**rb – AP-3 complex subunit beta, Drosophila melanogaster**

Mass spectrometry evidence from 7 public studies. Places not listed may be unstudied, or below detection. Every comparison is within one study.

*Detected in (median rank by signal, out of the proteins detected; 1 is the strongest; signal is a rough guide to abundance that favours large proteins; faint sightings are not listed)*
- S2R+ cells: #1100 of 4200 (1 study)
- prepupa: #2800 of 6900 (1 study)
- head: #2800 of 5800 (2 studies, 2400 to 3200)
- larva: #3100 of 5100 (2 studies, 2800 to 3400)

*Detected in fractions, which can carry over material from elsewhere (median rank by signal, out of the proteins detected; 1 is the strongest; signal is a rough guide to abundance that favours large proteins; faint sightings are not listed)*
- L2-4 cells, final pellet: #750 of 3300 (1 study)

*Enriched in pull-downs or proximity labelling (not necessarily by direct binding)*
- cytosolic V5-TurboID vs lacZ without TurboID [NeutrAvidin pull-downs of biotinylated proteins from fat body of Drosophila melanogaster larvae 0 h after wing imaginal disc ablation]: 4.1x (n=3)